# TAF13 – Transcription initiation factor TFIID subunit 13 in Homo sapiens [Q15543]

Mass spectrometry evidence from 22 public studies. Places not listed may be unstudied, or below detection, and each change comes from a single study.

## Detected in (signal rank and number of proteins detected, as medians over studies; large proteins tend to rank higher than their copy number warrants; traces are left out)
Huh7 cells — rank 4800 of 11000 (1 study)
Ramos cells — rank 4200 of 6800 (1 study)
HFFF-TERT fibroblasts (Homo sapiens with human cytomegalovirus) — rank 4000 of 5800 (1 study)
HEK293 cells — rank 5300 of 8700 (3 studies, 2100 to 6000)
HMC3 cells — rank 5700 of 8200 (1 study)
prostate cancer cells — rank 6700 of 9600 (1 study)

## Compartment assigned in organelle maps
nucleus — NCI-H1568 cells, NCI-H1975 cells, NCI-H727 cells

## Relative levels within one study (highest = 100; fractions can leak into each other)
HCC1419 cells 100, MCF7 cells 95, CAL-51 cells 76, MDA-MB-157 cells 73, down to HCC1143 cells 47

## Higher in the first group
human HEK293T cells; MG132 vs DMSO in complete medium: 2.6x (n=4)
human HEK293T cells; MG132 vs DMSO in cysteine-free medium: 3.6x (n=4)
human HEK293T cells; MLN4924 vs DMSO in cysteine-free medium: 1.6x (n=4)
human HT-1080 fibrosarcoma cells; elesclomol with CuCl2 vs vehicle (DMSO): 2.2x (n=3)
human IMR90 lung fibroblasts; 8 uM Bortezomib (4 h) vs untreated, proliferative cells: 4.2x (n=4)
human IMR90 lung fibroblasts; 8 uM Bortezomib (4 h) vs untreated, senescent cells: quantified only in Senescent + Bortezomib (n=4)
human Ff-I01 iPSCs differentiated into hepatocyte-like cells in 2D culture; day 7 of differentiation vs day 0 iPSCs: 1.7x (n=3)
human SH-SY5Y neuroblastoma cells; differentiated vs undifferentiated, wild type: 6.8x (n=3)
human SU-DHL-6 diffuse large B cell lymphoma cells; DOT1L inhibitor plus EZH2 inhibitor vs DMSO: quantified only in Combination (n=4)

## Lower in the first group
human A375 melanoma cells; vemurafenib (24 h) vs untreated: quantified only in untreated (n=3)
primary B cells isolated from human peripheral blood and cultured; EBV infection (4 days) vs uninfected: 1.6x (n=3)
primary B cells isolated from human peripheral blood and cultured; EBV infection (7 days) vs uninfected: 1.7x (n=3)
primary B cells isolated from human peripheral blood and cultured; EBV infection (14 days) vs uninfected: 1.7x (n=3)
CD34-positive hematopoietic stem cells from mobilized peripheral blood of healthy donors, expanded in vitro; 14 days on 2D polystyrene vs day 0: 1.8x (n=4)
proliferative early-passage human IMR90 lung fibroblasts; serum starvation (0.01% FBS, 1 day) vs complete medium: 1.6x (n=3)
human JMSU1 bladder cancer cells; erdafitinib-resistant vs parental: 1.5x (n=3)
human MCF7 breast cancer cells; long-term estrogen deprivation vs parental regular medium: 2.5x (n=3)
tissue-engineered human veins; reconditioning with whole blood vs decellularized: 1.5x (n=15)